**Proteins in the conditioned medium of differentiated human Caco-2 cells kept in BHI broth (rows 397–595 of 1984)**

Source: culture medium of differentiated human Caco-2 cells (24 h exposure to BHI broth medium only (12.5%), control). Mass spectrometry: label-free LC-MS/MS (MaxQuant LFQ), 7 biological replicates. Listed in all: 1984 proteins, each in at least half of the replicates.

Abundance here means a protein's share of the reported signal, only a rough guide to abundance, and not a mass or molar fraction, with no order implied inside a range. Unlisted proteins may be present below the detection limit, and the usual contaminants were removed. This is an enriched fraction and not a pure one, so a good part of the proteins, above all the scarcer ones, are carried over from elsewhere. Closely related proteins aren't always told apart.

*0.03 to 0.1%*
Gene	Known location
ACAA2	mitochondrion
ACTR2	cytoplasm and cytoskeleton
AGRN	secreted and extracellular space
AHNAK	nucleus
AK4	mitochondrion
AKR1C2	cytoplasm and cytosol
AKR7A2	mitochondrion and Golgi
ALDH2	mitochondrion
ALYREF	nucleus and cytoplasm
ANG	secreted and nucleus
AP1B1	Golgi and cytoplasmic vesicle
APEH	cytoplasm
APRT	cytoplasm
ARCN1	cytoplasm and Golgi
ARHGDIA	cytoplasm
ARPC1B	cytoplasm and cytoskeleton
ARPC2	cytoplasm and cytoskeleton
ASL	
ATP1A1	cell membrane and basolateral cell membrane
ATP1B1	cell membrane and apical cell membrane
ATP6V1A	cytoplasm and cytosol
BLVRB	cytoplasm
BPNT1	
BTF3	cytoplasm and nucleus
CAND1	cytoplasm and nucleus
CAPN1	cytoplasm and cell membrane
CAPZA1	cytoplasm and cytoskeleton
CAPZA2	
CAPZB	cytoplasm and cytoskeleton
CBR3	cytoplasm
CBX3	nucleus
CCT6A	cytoplasm
CFB	secreted and cell surface
CHORDC1	
CLSTN1	postsynaptic cell membrane and endoplasmic reticulum
COPA	cytoplasm and Golgi
COPB1	cytoplasm and Golgi
COPB2	cytoplasm and cytosol
COPE	cytoplasm and Golgi
COTL1	cytoplasm and cytoskeleton
COX5A	mitochondrion
COX6B1	mitochondrion
CPA2	secreted
CPNE1	nucleus and cytoplasm
CTNNA1	cytoplasm and cytoskeleton
CTNNA2	cell membrane and cytoplasm
CTSH	lysosome
CTSV	lysosome
CUTA	
CYB5B	mitochondrion
DARS1	cytoplasm and cytosol
DDX17	nucleus and nucleolus
DNPH1	cytoplasm and nucleus
DPP3	cytoplasm and cytosol
DPP7	lysosome and cytoplasmic vesicle
EIF3E	cytoplasm and nucleus
EML4	cytoplasm and cytoskeleton
ENOPH1	cytoplasm and nucleus
EPB41L2	cytoplasm and cytoskeleton
EPCAM	lateral cell membrane and cell junction
ERP44	endoplasmic reticulum
ETFB	mitochondrion
FABP5	cytoplasm and nucleus
FBL	nucleus and nucleolus
FKBP3	nucleus
GALK2	
GAMT	
GARS1	cytoplasm and cell projection
GART	
GATD3	mitochondrion
GCHFR	nucleus and cytoplasm
GLOD4	mitochondrion
H2AC6/H2AC25/H2AC4	nucleus and chromosome
HADHA	mitochondrion
HAVCR1	cell membrane
HCFC1	cytoplasm and nucleus
HIBADH	mitochondrion
HMGA1	nucleus and chromosome
HMGCS1	cytoplasm
HNRNPM	nucleus and nucleolus
HPRT1	cytoplasm
HSD17B4	peroxisome
HSDL2	peroxisome and mitochondrion
HSPA6/HSPA7	
HSPB1	cytoplasm and nucleus
HYOU1	endoplasmic reticulum
IGF2BP3	nucleus and cytoplasm
ILF3	nucleus and nucleolus
JUP	cell junction and adherens junction
LAMA5	secreted and extracellular space
LAP3	cytoplasm
LASP1	cytoplasm and cell cortex
LCP1	cytoplasm and cytoskeleton
LGMN	lysosome
LIMA1	cytoplasm and cell junction
LMNB1	nucleus
LYPLA2	cytoplasm
MAPRE1	cytoplasm and cytoskeleton
MATR3	nucleus
MDK	secreted
MIX23	
MRTO4	nucleus and nucleolus
MTTP	endoplasmic reticulum and Golgi
MYL12B/MYL12A	
NAP1L1	nucleus and melanosome
NARS1	cytoplasm
NAXE	mitochondrion and secreted
NCR3LG1	cell membrane
NEU1	lysosome and cell membrane
NHERF1	cytoplasm and apical cell membrane
NIT2	cytoplasm
NPEPPS	cytoplasm and cytosol
NUCB1	Golgi and cytoplasm
PCBP2	nucleus and cytoplasm
PDXK	cytoplasm and cytosol
PGM3	
PHB2	mitochondrion and cytoplasm
PPIF	mitochondrion
PPP2CA/PPP2CB	cytoplasm and nucleus
PPP2R1A	cytoplasm and nucleus
PRCP	lysosome
PRSS22	secreted
PRSS23	secreted
PSMB3	cytoplasm and nucleus
PSMB4	cytoplasm and nucleus
PSMB6	cytoplasm and nucleus
PSMD1	
PSMD11	nucleus and cytoplasm
PSMD7	
PSPH	cytoplasm and cytosol
PTGES3	cytoplasm
PUDP	
RAP1B/RAP1BL/RAP1A	cell membrane and cytoplasm
RARS1	cytoplasm and cytosol
RNASE4	secreted
RNH1	cytoplasm and nucleus
RNPEP	secreted
RPA3	nucleus
RPL10	cytoplasm
RPL13	cytoplasm
RPL17	cytoplasm
RPL18A	cytoplasm
RPL23	cytoplasm
RPL24	cytoplasm
RPL27	cytoplasm and cytosol
RPL27A	cytoplasm
RPL3	nucleus and nucleolus
RPL5	cytoplasm and nucleus
RPL7	cytoplasm
RPL7A	cytoplasm
RPL8	cytoplasm
RPL9	cytoplasm
RPN1	endoplasmic reticulum and melanosome
RPN2	endoplasmic reticulum
RPRD1B	nucleus
RPS13	cytoplasm and nucleus
RPS15	cytoplasm
RPS15A	cytoplasm and nucleus
RPS17	cytoplasm and nucleus
RPS18	cytoplasm
RPS21	cytoplasm and cytosol
RPS6	cytoplasm and nucleus
RPS9	cytoplasm and nucleus
S100A6	nucleus and cytoplasm
SAR1A	endoplasmic reticulum and Golgi
SEC23A	cytoplasmic vesicle and copii-coated vesicle membrane
SEC24C	cytoplasmic vesicle and copii-coated vesicle membrane
SEMA3B	secreted and endoplasmic reticulum
SEPTIN7	cytoplasm and chromosome
SFN	cytoplasm and nucleus
SHMT2	mitochondrion and cytoplasm
SKP1	
SLC25A3	mitochondrion
SLC3A2	apical cell membrane and cell membrane
SMS	
SNRPD1	cytoplasm and cytosol
SNRPN/SNRPB	nucleus
SOD1	cytoplasm and nucleus
SPON1	secreted and extracellular space
SRSF3	nucleus and cytoplasm
ST13/ST13P5/ST13P4	cytoplasm
SUCLG1	mitochondrion
SUSD2	cell membrane
TARS1	cytoplasm
TGM2	cytoplasm and cytosol
TLN1	cell projection and ruffle membrane
TNPO1	cytoplasm and nucleus
TPD52L2	
TXNDC17	cytoplasm
TXNDC5	endoplasmic reticulum
UBE2D3/UBE2D2	cell membrane and endosome membrane
UBE2I	nucleus and cytoplasm
UBE2K	cytoplasm
UFM1	nucleus and cytoplasm
VAT1	cytoplasm and mitochondrion
VPS26A	cytoplasm and endosome membrane
VPS29	cytoplasm and membrane
VPS35	cytoplasm and membrane
WDR77	nucleus and cytoplasm